Title: Proteins in leaves of well-watered empty-vector control alfalfa (Medicago sativa) (rows 1–358 of 1794)

Young leaf trifoliates were taken from the second and third positions below the apex of greenhouse-grown alfalfa plants. The plants carry an empty transformation vector in clone N4.4.2 and serve as the control for a line overexpressing miR156, a small RNA that represses SPL transcription factors. These plants were watered normally. Because the alfalfa proteome is poorly annotated, proteins were identified against the closely related barrel medic (Medicago truncatula), so names and identifiers come from that species.

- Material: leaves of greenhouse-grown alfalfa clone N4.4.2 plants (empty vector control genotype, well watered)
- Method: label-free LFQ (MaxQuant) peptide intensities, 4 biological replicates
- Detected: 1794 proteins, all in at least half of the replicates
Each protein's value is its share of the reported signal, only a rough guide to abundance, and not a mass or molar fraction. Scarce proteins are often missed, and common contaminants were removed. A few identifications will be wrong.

Ribulose bisphosphate carboxylase/oxygenase activase, chloroplastic (25489329) [A0A072UYT5]: 5.3%; Ribulose bisphosphate carboxylase large chain (MTR_4g051270) [G7JG19]: 4.9%; ATP synthase subunit beta, plastid (MTR_7g021780) [G7KTU9]: 4.6%; 33 kDa subunit of oxygen evolving system of photosystem II (25501656) [G7ZVI4]: 4%; ATP synthase subunit alpha (atpA) [S4T0X8]: 3.3%; Phosphoglycerate kinase (11421966) [G7IT85]: 3.2%; 23 kDa subunit of oxygen evolving system of photosystem II (25490561) [B7FJ16]: 2.6%; 16 kDa subunit of oxygen evolving system of photosystem II (25499987) [I3SSE5]: 2.5%; (S)-2-hydroxy-acid oxidase (MTR_2g070420) [A0A072V9Z1]: 2.3%; Glyceraldehyde-3-phosphate dehydrogenase (11437530) [G7KYC0]: 2.1%; Lipoxygenase (11428618) [G7LIZ2]: 1.8%; Ferredoxin--NADP reductase, chloroplastic (11418744) [G7JW95]: 1.5%.
Photosystem II D2 protein (MTR_0002s0420) [A0A072TKG2]: 1.4%; Photosystem II CP47 reaction center protein (psbB) [S4T074]: 1.3%; Photosystem I reaction center subunit II, chloroplastic (11438662) [G7K2D0]: 1.3%; Chlorophyll a-b binding protein, chloroplastic (25493394) [I3SIG9]: 0.94%; Phosphoribulokinase (11412336) [G7K882]: 0.85%; Chlorophyll a-b binding protein, chloroplastic (25494983) [I3SZG9]: 0.8%; Glyceraldehyde-3-phosphate dehydrogenase (11407960) [G7JML2]: 0.76%; ATP-dependent zinc metalloprotease FTSH (25490290) [A0A072V376]: 0.76%; Plastocyanin (11426844) [G7J5X6]: 0.74%; ATP-dependent zinc metalloprotease FTSH protein (25493413) [A0A072UQU8]: 0.68%; Elongation factor 1-alpha (25495654) [G7KN61]: 0.66%; Peptidyl-prolyl cis-trans isomerase (25484726) [A0A072VNE4]: 0.65%.
Chlorophyll a-b binding protein, chloroplastic (25496571) [A0A072U9H4]: 0.65%; Starch synthase, chloroplastic/amyloplastic (25500617) [A0A072TMC9]: 0.64%; Chlorophyll a-b binding protein, chloroplastic (11422473) [B7FIZ5]: 0.59%; Cytochrome b559 subunit alpha (psbE) [I3S6K0]: 0.58%; 70 kDa heat shock protein (11433850) [Q1SKX2]: 0.57%; Putative L-ascorbate peroxidase (11437370) [G7KAG7]: 0.56%; Photosystem I reaction center subunit N, chloroplastic (11431141) [G7JAX6]: 0.55%; plastoquinol--plastocyanin reductase (11427739) [B7FGU7]: 0.54%; ribose-5-phosphate isomerase (11421390) [G7L1U4]: 0.52%; Sedoheptulose-1,7-bisphosphatase, chloroplastic (11408199) [G7JAP0]: 0.52%; Aminomethyltransferase (11437303) [G7JJ97]: 0.51%; Elongation factor Tu (11412641) [G7J486]: 0.51%.
Lipoxygenase (25489617) [A0A072VAE0]: 0.5%; Papain family cysteine protease (11414228) [G7I2B7]: 0.49%; Glyceraldehyde-3-phosphate dehydrogenase (11428156) [G7J5Y4]: 0.45%; Ribulose bisphosphate carboxylase small subunit, chloroplastic (11416005) [B7FHB2]: 0.44%; 33 kDa subunit of oxygen evolving system of photosystem II (11405827) [G7K9H5]: 0.44%; Fructose-bisphosphate aldolase (11445395) [G7JJV9]: 0.42%; Photosystem II D2 protein (psbD) [S4T0Y5]: 0.42%; Catalase (25490307) [A0A072V3A8]: 0.41%; Putative Acid phosphatase (11405923) [G7I7H7]: 0.4%; Serine hydroxymethyltransferase (11405458) [A9YWS0]: 0.4%; Germin-like protein (25486501) [I3ST27]: 0.39%; Peroxiredoxin Q, chloroplastic (11441719) [G7JS60]: 0.39%.
Germin-like protein (11429465) [G7L6U5]: 0.38%; Photosystem II Pbs27 protein (25487627) [A0A072VAN9]: 0.38%; Cytochrome f (petA) [S4SZZ8]: 0.38%; Glutamine synthetase (GS2) [Q84UC1]: 0.38%; Carbonic anhydrase (11428425) [G7KIR1]: 0.35%; malate dehydrogenase (11405683) [G7JTZ0]: 0.34%; ATP synthase, F0 subunit B (11432459) [G7JAI2]: 0.34%; Putative chaperonin Cpn60/TCP-1 family, groEL-like apical domain, groEL-like equatorial (25482039) [A0A072VEG8]: 0.34%; Thioredoxin-like protein (11431027) [G7IE85]: 0.34%; ATP synthase subunit beta (25485440) [A0A072W1H5]: 0.32%; Photosystem I reaction center subunit IV A (25484169) [I3SXG8]: 0.3%; Chlorophyll a-b binding protein, chloroplastic (11434875) [G7KEN2]: 0.3%.
Oxygen-evolving complex/thylakoid lumenal 25.6 kDa protein (25497707) [I3S6I3]: 0.29%; Fructose-bisphosphate aldolase (MTR_4g071880) [A0A072ULB0]: 0.29%; phosphopyruvate hydratase (25499389) [A0A072U338]: 0.28%; Peroxidase (11405719) [G7JCU3]: 0.28%; Glutamate-glyoxylate aminotransferase (11409437) [G7JYY7]: 0.28%; Actin 2 (11431140) [G7JAX4]: 0.27%; Glycine cleavage system P protein (11415278) [G7I9Z0]: 0.27%; Chlorophyll a-b binding protein, chloroplastic (11406674) [G7JB75]: 0.26%; RuBisCO large subunit-binding protein (25492419) [I3SKN7]: 0.26%; Putative NAD(P)-binding domain-containing protein (25499634) [I3S8V0]: 0.26%; Photosystem I reaction center subunit IV A (11430839) [G7KZJ5]: 0.24%; glutamate synthase (ferredoxin) (11415038) [Q2HW53]: 0.24%.
S-adenosylmethionine synthase (25486640) [A0A072V8Q4]: 0.24%; Extracellular calcium sensing receptor (MTR_4g112530) [G7JT26]: 0.24%; 1-deoxy-D-xylulose-5-phosphate reductoisomerase (25500270) [A0A072TX52]: 0.23%; NADP-dependent glyceraldehyde-3-phosphate dehydrogenase (11436321) [G7JGT0]: 0.23%; transketolase (11424678) [G7IF28]: 0.23%; ATP synthase subunit alpha, mitochondrial (MTR_0212s0040) [A0A072TFS9]: 0.23%; Heat shock cognate 70 kDa protein (11423681) [Q2HT97]: 0.23%; Ferritin (11421063) [G7K283]: 0.22%; Lipoxygenase (25492621) [A0A072UMH4]: 0.21%; Putative Band 7 domain-containing protein (25495273) [A0A072U6I0]: 0.21%; glucan endo-1,3-beta-D-glucosidase (11440651) [G7JQL4]: 0.21%; ATP-dependent Clp protease ATP-binding subunit (25491143) [A0A072V2V0]: 0.2%.
General regulatory factor 2 (11432749) [B7FIY3]: 0.2%; Heat shock cognate 70 kDa-like protein (25502238) [A0A072TV12]: 0.2%; Chlorophyll a-b binding protein, chloroplastic (11430346) [G7INT9]: 0.2%; F0F1-type ATP synthase, delta subunit (11407939) [G7JLC6]: 0.19%; Chlorophyll a-b binding protein, chloroplastic (11405314) [A0A072VAK2]: 0.19%; glycerate dehydrogenase (25485608) [A0A072VRS6]: 0.19%; Heat shock cognate 70 kDa protein (11443341) [G7KXT9]: 0.19%; V-type proton ATPase catalytic subunit A (25491171) [A0A072URM9]: 0.19%; Translation elongation factor EF-2 subunit (25483153) [A0A072VT43]: 0.18%; Outer plastidial membrane protein porin (11422377) [G7KYU2]: 0.18%; Ribosome-recycling factor, chloroplastic (11429564) [B7FI72]: 0.18%; ACT domain-containing protein ACR (25487982) [A0A072VCW0]: 0.18%.
L-ascorbate peroxidase (11414804) [G7J4Y2]: 0.17%; Phosphoglycerate kinase (11424739) [G7IT86]: 0.17%; 20 kDa chaperonin, chloroplastic (25486536) [A0A072VHI1]: 0.17%; Cell wall hydroxyproline-rich glycoprotein (11446209) [G7JK03]: 0.17%; Photosystem I reaction center subunit III (25486289) [I3SN70]: 0.17%; Peptidyl-prolyl cis-trans isomerase (11444406) [G7JPK2]: 0.17%; Plastid fibrillin (11420551) [G7KCE7]: 0.17%; Histone H4 (25492460) [Q1RU62]: 0.17%; Lipoxygenase (25500504) [A0A072TLZ7]: 0.17%; Cytosolic triosephosphate isomerase (25487887) [I3S3S0]: 0.17%; Endoplasmin homolog (11445571) [G7I7Q4]: 0.16%; Glyceraldehyde-3-phosphate dehydrogenase (11441068) [G7J2H2]: 0.16%.
Granule-bound starch synthase 1, chloroplastic/amyloplastic (25484575) [A0A072VLQ9]: 0.16%; Vacuolar proton pump subunit B (25485635) [A0A072VSL4]: 0.16%; 40S ribosomal protein S28-1 (11412510) [Q2HWC2]: 0.16%; Putative PDZ domain, tetratricopeptide-like helical domain-containing protein (11416751) [B7FKN6]: 0.16%; F-ATPase gamma subunit (MTR_2g023290) [A0A072V4G2]: 0.16%; peptidylprolyl isomerase (25495180) [A0A072U566]: 0.15%; Glutaredoxin-dependent peroxiredoxin (11436781) [G7KPG2]: 0.15%; Plastocyanin-like domain protein (25502506) [A0A072TQN9]: 0.15%; ATP synthase CF0 B subunit (atpF) [S4T086]: 0.15%; Thioredoxin (11427442) [G7KRK1]: 0.15%; mitochondrial processing peptidase (25498184) [A0A072TYG3]: 0.14%; Photosystem I P700 chlorophyll a apoprotein A1 (MTR_3g035600) [G7J0Z5]: 0.13%.
ATP synthase (11436178) [B7FH20]: 0.13%; Plastid fibrillin (11433292) [G7I4U4]: 0.13%; Histone H2B (25485824) [I3S6Z4]: 0.13%; 5-methyltetrahydropteroyltriglutamate--homocysteine S-methyltransferase (MTR_7g086300) [G7L0I7]: 0.13%; adenylate kinase (11407139) [B7FN18]: 0.13%; Eukaryotic aspartyl protease family protein (25489024) [A0A072UWF5]: 0.13%; Calreticulin (11437433) [G7KRL3]: 0.13%; Uncharacterized protein (11417418) [G7IVT9]: 0.13%; Malate dehydrogenase (25502524) [A0A072TQ67]: 0.13%; NAD(P)-binding rossmann-fold protein (11417033) [G7L779]: 0.13%; Glutaredoxin-dependent peroxiredoxin (25499388) [I3SQE3]: 0.13%; Cysteine synthase (11436945) [A0A072U2J9]: 0.13%.
ATP synthase subunit alpha, mitochondrial (MTR_2g008350) [G7ILB7]: 0.13%; Large ribosomal subunit protein uL5c (11405167) [G7L6M1]: 0.13%; Plastid transcriptionally active protein (11416800) [G7JCF2]: 0.12%; fructose-bisphosphatase (25498664) [A0A072U1Q8]: 0.12%; Putative NAD(P)-binding domain-containing protein (11429745) [G7IED1]: 0.12%; Large ribosomal subunit protein bL9c (11405919) [B7FFD2]: 0.12%; Glucose-1-phosphate adenylyltransferase (11443131) [G7JI05]: 0.12%; ribulose-phosphate 3-epimerase (MTR_4g108800) [A0A072V1G6]: 0.11%; Elongation factor G, chloroplastic (11405549) [G7JK55]: 0.11%; Thylakoid lumenal 16.5 kDa protein (25480916) [A0A072TFC5]: 0.11%; Photosystem I iron-sulfur center (psaC) [A2Q593]: 0.11%; Porin/voltage-dependent anion-selective channel protein (25495274) [I3S1P8]: 0.11%.
O-acetylserine (Thiol) lyase (MTR_4g087520) [G7JNN9]: 0.11%; Prohibitin (MTR_3g008250) [B7FJH0]: 0.11%; Chlorophyll a-b binding protein, chloroplastic (25490405) [B7FJY9]: 0.11%; Photosystem II stability/assembly factor (11439200) [G7JPH8]: 0.11%; Photosystem II reaction center PsbP family protein (25499636) [A0A072U5R2]: 0.11%; V-type proton ATPase subunit G (25484007) [I3S6I7]: 0.1%; Peptidyl-prolyl cis-trans isomerase (25485759) [I3S7Z5]: 0.1%; Cytochrome b-c1 complex subunit 7 (11420865) [B7FGY5]: 0.1%; 50S ribosomal protein L31 (25482170) [G8A1R6]: 0.1%; Plasma membrane ATPase (11445796) [G7JUD3]: 0.099%; Fasciclin-like arabinogalactan protein (25498876) [A0A072U0Q0]: 0.098%; Tubulin beta chain (11439086) [G7JRA2]: 0.098%.
Plastid lipid-associated protein (11429223) [G7IJW8]: 0.098%; ATP-dependent Clp protease proteolytic subunit (11412270) [G7ICX2]: 0.097%; Alpha-glucan water dikinase (25501479) [A0A072TTK9]: 0.097%; Allergenic isoflavone reductase-like protein Bet protein (25490199) [I3SC37]: 0.096%; DUF2996 family protein (25500762) [A0A072TND8]: 0.093%; Fructose-bisphosphate aldolase (11433706) [G7K4T4]: 0.093%; Galactose mutarotase-like (11442672) [A2Q5N9]: 0.091%; Glutathione S-transferase (25485729) [I3T9M4]: 0.09%; ACT domain-containing protein ACR (11424765) [G7JEG1]: 0.088%; CDSP32 protein (Drought-induced stress protein of 32 kDa) (25482213) [A0A072VF59]: 0.088%; 50S ribosomal protein L7/L12 (25495155) [A0A072U545]: 0.088%; Putative 2-alkenal reductase (NAD(P)(+)) (25501340) [A0A072TS46]: 0.088%.
mannitol dehydrogenase (11411933) [G7KGI9]: 0.087%; Putative PDZ domain, rubredoxin-type (11436731) [G7K6J9]: 0.087%; Putative peptidase Do (11439438) [G7KIR6]: 0.086%; Dehydroascorbate reductase (25489243) [Q4JR85]: 0.086%; 31 kDa ribonucleoprotein (25493685) [A0A072UQW2]: 0.084%; Photosystem II protein D1 (5333175) [G7JG21]: 0.08%; Glutaredoxin (25498039) [A0A072TXU3]: 0.079%; protein disulfide-isomerase (11412950) [G7IDU4]: 0.079%; Heat shock protein 81-2 (11423533) [G7K4R2]: 0.079%; Ribulose bisphosphate carboxylase/oxygenase activase, chloroplastic (11442149) [G7KGT1]: 0.077%; Thylakoid lumenal protein (11443119) [G7JVZ3]: 0.077%; Caffeic acid O-methyltransferase (11446905) [G7JTH4]: 0.075%.
Presequence protease (25494464) [A0A072UDY2]: 0.075%; Photosystem II reaction center PsbP family protein (11418216) [G7J6G6]: 0.073%; Glutathione peroxidase (11432980) [G7I893]: 0.073%; NDH-dependent flow 6 protein (25490400) [B7FML9]: 0.073%; Elongation factor Ts, mitochondrial (11427581) [G7KPU0]: 0.072%; V-type proton ATPase subunit C (11429113) [G7KW90]: 0.071%; Dihydrolipoyl dehydrogenase (25494137) [A0A072V2R0]: 0.07%; Large ribosomal subunit protein uL10c (11442695) [B7FHY0]: 0.07%; Putative magnesium-protoporphyrin IX monomethyl ester (Oxidative) cyclase (25489165) [I3SAY7]: 0.069%; Porin/voltage-dependent anion-selective channel protein (11421836) [G7K2J4]: 0.069%; Protein TOC75 (11414879) [G7JCF5]: 0.069%; 60S ribosomal L4-like protein (11425489) [G7I6N5]: 0.068%.
Cytoplasmic C-1-tetrahydrofolate synthase (11435275) [B7FKU9]: 0.067%; Thioredoxin reductase (25483453) [A0A072VJM3]: 0.067%; Putative zeaxanthin epoxidase (11435952) [G7J637]: 0.067%; 40S ribosomal protein S7 (11426970) [G7KN51]: 0.067%; Papain family cysteine protease (11414263) [G7I5V9]: 0.066%; Complex III subunit II (11412877) [G7L7C9]: 0.065%; GroES chaperonin (11423954) [G7LDE7]: 0.065%; Nascent polypeptide-associated complex subunit beta (11443580) [B7FMW7]: 0.063%; ATPase, AAA-type, CDC48 protein (11432951) [G7L3V5]: 0.063%; Alpha-galactosidase (25498855) [A0A072U0S5]: 0.063%; Nascent proteinassociated complex alpha chain (11446466) [B7FMW4]: 0.061%; signal-recognition-particle GTPase (11433065) [G7KQW9]: 0.06%.
Endo-1,3-1,4-beta-D-glucanase-like protein (25494013) [A0A072UQU5]: 0.06%; ATP synthase subunit delta (11434992) [G7LCJ4]: 0.06%; 13-hydroperoxide lyase (HPL3) [Q4ZGM9]: 0.06%; PAP fibrillin (11439352) [Q2HTH4]: 0.06%; Eukaryotic aspartyl protease family protein (25479866) [A0A072TIW2]: 0.06%; Glyoxylate/succinic semialdehyde reductase (11432939) [G7IUG9]: 0.06%; monodehydroascorbate reductase (NADH) (25483862) [A0A072VJS5]: 0.059%; Ketol-acid reductoisomerase (11418347) [G7JCK0]: 0.059%; Ribulose bisphosphate carboxylase/oxygenase activase, chloroplastic (11412610) [G7JTD2]: 0.059%; RNA helicase (11444422) [A2Q689]: 0.057%; Large ribosomal subunit protein uL3c (11419287) [G7J8L6]: 0.057%; Ferredoxin-thioredoxin reductase, variable chain (25495085) [I3SXR8]: 0.056%.
Stress responsive A/B barrel domain protein (25480363) [A0A072TGG6]: 0.055%; H(+)-transporting two-sector ATPase (MTR_1829s0010) [A0A072TC88]: 0.055%; Cytochrome b6-f complex subunit 4 (petD) [S4T0Q1]: 0.055%; Ribonuclease (11434089) [G7J2R6]: 0.055%; Putative monodehydroascorbate reductase (NADH) (25490237) [A0A072V2Y4]: 0.055%; Leguminosin group578 secreted peptide (MTR_4g050400) [G7JES0]: 0.054%; Putative nucleotide-binding alpha-beta plait domain-containing protein (25484388) [A0A072VX62]: 0.054%; 14-3-3-like protein A (11424391) [G7J3X9]: 0.054%; 2,3-bisphosphoglycerate-independent phosphoglycerate mutase (11435852) [B7FLD9]: 0.054%; glycerophosphodiester phosphodiesterase (11436650) [A0A072UFI3]: 0.054%; Photosystem II reaction center protein H (MTR_2g062930) [G7IT45]: 0.053%; glutathione transferase (25484065) [A0A072VLL6]: 0.053%.
Nucleosome assembly protein (11439210) [A0A072V6N9]: 0.053%; Chaperone protein ClpB3 (11412992) [G7KLS1]: 0.052%; glutamate-1-semialdehyde 2,1-aminomutase (11420447) [A0A072V3K9]: 0.052%; Glycine cleavage system H protein (11433975) [G7JZW9]: 0.052%; Ferredoxin reductase-like NAD(P) binding domain protein (11445499) [G7IAV6]: 0.052%; Heat shock protein 81-2 (25479542) [A0A072TVH5]: 0.052%; Putative triose-phosphate isomerase (25499344) [A0A072U2W1]: 0.052%; Translation initiation factor IF-1, chloroplastic (11405552) [G7LDQ8]: 0.051%; L-ascorbate peroxidase (11443228) [G7JNF5]: 0.05%; Glucose-1-phosphate adenylyltransferase (11418715) [G7KEK9]: 0.049%; 40S ribosomal protein S19-1 (25488609) [A0A072UT55]: 0.049%; Rhodanese/cell cycle control phosphatase superfamily protein (MTR_3g084030) [A0A072V1I7]: 0.049%.
starch synthase (11427675) [G7KKU7]: 0.049%; phosphoenolpyruvate carboxylase (11407264) [G7IH71]: 0.048%; chitinase (11440541) [G7LA76]: 0.047%; Peroxidase (25491018) [A0A072UXA0]: 0.047%; peptidylprolyl isomerase (11436727) [G7LAE7]: 0.047%; Elongation factor Ts, mitochondrial (EFTS) [G7KN33]: 0.047%; Ribosomal protein S11 (11442711) [B7FGP1]: 0.047%; Nascent proteinassociated complex alpha chain (11417397) [G7L4T7]: 0.047%; Late embryogenesis abundant protein (MTR_3g045190) [A0A072V5S0]: 0.046%; Putative 2-methylene-furan-3-one reductase (MTR_7g034395) [A0A072TZA9]: 0.045%; Lipoxygenase (11422014) [G7LIZ7]: 0.045%; Putative thylakoid soluble phosphoprotein TSP9 (25490816) [I3SG71]: 0.045%.
Monothiol glutaredoxin-S16 protein (11414269) [G7JQ42]: 0.045%; Ubiquitin-40S ribosomal protein S27a (11426787) [G7K8J5]: 0.045%; NADH dehydrogenase [ubiquinone] iron-sulfur protein 1, mitochondrial (11410310) [G7J8R4]: 0.045%; Transmembrane protein, putative (11418213) [G7J5Y6]: 0.045%; Adenosylhomocysteinase (AHC2) [Q84RD8]: 0.044%; High mobility group (HMG)-box protein (25490320) [I3S988]: 0.044%; acetyl-CoA C-acyltransferase (25483109) [A0A072VIH3]: 0.044%; carotenoid 9,10-dioxygenase (ccd1) [B5BLW2]: 0.044%; Complex III subunit VI (MTR_2g008070) [G7IL87]: 0.044%; Oxygen-evolving enhancer protein (11413262) [G7KGQ5]: 0.044%; Malate dehydrogenase (11430390) [B7FJQ4]: 0.043%; peptidylprolyl isomerase (11411758) [G7KXR3]: 0.043%.
Oxidoreductase/transition metal ion-binding protein, putative (25496534) [A0A072UAG3]: 0.043%; Glutamate decarboxylase (25496687) [A0A072UCM6]: 0.043%; Putative Rhodanese-like domain-containing protein (25500720) [A0A072TYR3]: 0.043%; Tubulin alpha chain (11432745) [G7J421]: 0.042%; Protein TIC 55 (11426745) [G7J9S7]: 0.041%; Ribosomal protein (25480072) [A0A072THS2]: 0.041%; alanine--glyoxylate transaminase (11440516) [G7J013]: 0.041%; 6-phosphogluconate dehydrogenase, decarboxylating (25497623) [A0A072TX81]: 0.04%; Pectin acetylesterase (11425257) [A0A072TSD1]: 0.04%; 60S acidic ribosomal protein (25483860) [I3S066]: 0.04%; At4g15545-like C-terminal domain-containing protein (11437833) [G7IFN1]: 0.039%; Violaxanthin de-epoxidase (11429816) [A0A072U4I6]: 0.039%.
40S ribosomal protein S15-4 (11411156) [G7LAJ5]: 0.039%; Plastid lipid-associated protein (25483522) [I3SSW0]: 0.039%; Calvin cycle protein CP12-1 (11412272) [B7FGI5]: 0.039%; 50S ribosomal protein L35 (11418675) [B7FGY3]: 0.039%; S-adenosylmethionine synthase (MTR_7g110310) [G7KUJ1]: 0.039%; Fructose-bisphosphate aldolase (25494828) [I3SU63]: 0.038%; Glycoside hydrolase family 1 protein (25488733) [A0A072UTK4]: 0.038%; GroEL-like chaperone, ATPase (11417779) [Q1RSH3]: 0.038%; Aspartate aminotransferase (25481947) [A0A072VP26]: 0.038%; ATP-dependent Clp protease (MTR_6g461650) [A0A072UA20]: 0.038%; phosphoglucomutase (alpha-D-glucose-1,6-bisphosphate-dependent) (11413693) [G7L9S9]: 0.038%; D-glycerate 3-kinase (11436362) [G7IME0]: 0.038%.
NAD(P)H dehydrogenase (quinone) (25493239) [A0A072UN88]: 0.038%; Polyadenylate-binding protein (11445084) [G7JK09]: 0.037%; Putative peptidase Do (25495301) [A0A072U5Q9]: 0.037%; Phosphotransferase (11408101) [G7L7F0]: 0.037%; Translationally-controlled tumor protein homolog (25488121) [I3T0E1]: 0.037%; Nascent polypeptide-associated complex subunit beta (11414689) [B7FLX9]: 0.037%; Protein disulfide-isomerase (25489685) [A0A072V0J2]: 0.037%; Chlorophyll a-b binding protein, chloroplastic (25495910) [A0A072U7I8]: 0.037%; 9/13 hydroperoxide lyase (hpl1) [Q7X9B3]: 0.037%; Serine hydroxymethyltransferase (11445860) [G7ILW0]: 0.036%; ATP-dependent Clp protease proteolytic subunit (11409952) [G7K6U0]: 0.036%; Putative PsbP family protein (11421951) [G7IWL6]: 0.036%.
thioredoxin-dependent peroxiredoxin (25499456) [G7ZUV5]: 0.036%; Protein TIC110 (11406536) [G7KFK1]: 0.036%; glycine--tRNA ligase (25499807) [A0A072U6L4]: 0.036%; Haloacid dehalogenase-like hydrolase (25489510) [G8A2H2]: 0.036%; Adenosylhomocysteinase (AHC1) [Q84RD9]: 0.035%; Plant/F18G18-200 protein (11446052) [G7I6D7]: 0.035%; Peroxidase (MTR_7g029030) [A0A072TWY1]: 0.035%; Succinate dehydrogenase (11416376) [G7I4F8]: 0.035%; Elongation factor 1-beta (25488389) [A0A072V7Q9]: 0.035%; Apyrase-like protein (APY1;5) [Q84UD9]: 0.035%; Adenosine kinase (11421324) [G7IAA1]: 0.035%; Peptidyl-prolyl cis-trans isomerase (25488393) [A0A072V7R3]: 0.035%.
Annexin D8 (11443966) [G7LF83]: 0.035%; High mobility group (HMG)-box protein (11405962) [G7KS90]: 0.035%; Cinnamoyl-CoA reductase-like protein (11410793) [G7J0Q8]: 0.034%; DUF7880 domain-containing protein (11433497) [G7J8F1]: 0.034%; Quinone-oxidoreductase-like protein (11443893) [G7JRF5]: 0.034%; Porin/voltage-dependent anion-selective channel protein (25502792) [B7FKJ5]: 0.034%; Import component Toc86/159, G and M domain protein (11422615) [G7L840]: 0.034%; Peptidyl-prolyl cis-trans isomerase (11438100) [G7JRX9]: 0.033%; Ferritin (11428040) [G7JLS7]: 0.033%; Malate dehydrogenase [NADP], chloroplastic (25484827) [A0A072VPJ2]: 0.033%; Photosystem II reaction center Psb28 protein (25484200) [A0A072VWK2]: 0.033%; Elongation factor 1-beta (11424559) [B7FMR1]: 0.033%.
Small ribosomal subunit protein uS2 (25499568) [G8A187]: 0.033%; Protein disulfide-isomerase (11414757) [G7IRR6]: 0.033%; 60S ribosomal protein L31B (MTR_6g091630) [G7KIQ1]: 0.033%; Heat shock 70 kDa protein (25491393) [A0A072UGG8]: 0.033%; Fructose-1,6-bisphosphatase, cytosolic (25496103) [G8A0S6]: 0.033%; Photosystem II reaction center PsbP family protein (25485716) [A0A072W2L8]: 0.032%; Carotenoid cleavage dioxygenase 4a-6 (11409428) [G7K3Y7]: 0.032%; Glycoside hydrolase family 1 protein (25480321) [A0A072TIH2]: 0.032%; Putative NAD(P)-binding domain-containing protein (11430972) [G7KCB8]: 0.032%; Rhodanese-like (11440441) [A2Q4U4]: 0.032%; Cytosol aminopeptidase family protein (11439557) [G7JGP9]: 0.031%; chitinase (25501594) [A0A072TT91]: 0.031%.
Mg-protoporphyrin IX chelatase (11439308) [G7IK85]: 0.031%; NADH dehydrogenase [ubiquinone] flavoprotein 1, mitochondrial (11429298) [G7I3R9]: 0.031%; phosphoglycolate phosphatase (11436721) [G7KSE8]: 0.031%; Calnexin homolog (11434549) [G7J2R7]: 0.031%; Glutamine synthetase (11406645) [G7J9B8]: 0.031%; fructokinase (25492671) [A0A072UKS2]: 0.031%; NAD(P)-binding rossmann-fold protein (25498497) [I3TAJ6]: 0.031%; ADP/ATP translocase (25488760) [A0A072UVX2]: 0.031%; Cyanobacterial and plant NDH-1 subunit O (11420725) [G7JBK8]: 0.03%; 26S proteasome regulatory particle triple-A ATPase protein (11446055) [G7I8P7]: 0.03%; Aluminum induced protein with YGL and LRDR motif protein (25486106) [I3T590]: 0.03%; Putative photosystem II (11417401) [A2Q6H0]: 0.03%.
Lipoxygenase (11442192) [A0A072UZ80]: 0.03%; Putative nucleotide-binding alpha-beta plait domain-containing protein (25495139) [A0A072U4W5]: 0.03%; Gamma carbonic anhydrase-like protein (25490202) [A0A072VDB9]: 0.03%; peptidylprolyl isomerase (25498196) [A0A072TYP7]: 0.03%; Indole-3-glycerol phosphate lyase IGL1 (25499341) [A0A072U2V8]: 0.03%; RNA helicase (11431965) [G7JB35]: 0.03%; 2Fe-2S iron-sulfur cluster-binding domain protein (11429907) [G7IUN0]: 0.03%; Aconitate hydratase (11416041) [G7ITZ5]: 0.03%; Archaeal/vacuolar-type H+-ATPase subunit E (11438964) [B7FMK2]: 0.03%; Carnitine/acylcarnitine carrier-like protein (11406269) [G7KF41]: 0.03%.

Photosynthesis dominates the top of the list: Rubisco activase, the Rubisco large chain, plastid ATP synthase subunits, the 33, 23 and 16 kDa oxygen-evolving subunits of photosystem II, and Calvin cycle enzymes such as phosphoglycerate kinase, glyceraldehyde-3-phosphate dehydrogenase and phosphoribulokinase. Photorespiratory enzymes also rank high, including (S)-2-hydroxy-acid (glycolate) oxidase, aminomethyltransferase and serine hydroxymethyltransferase. Lipoxygenases are prominent as well; legume leaves are known to accumulate them in large amounts.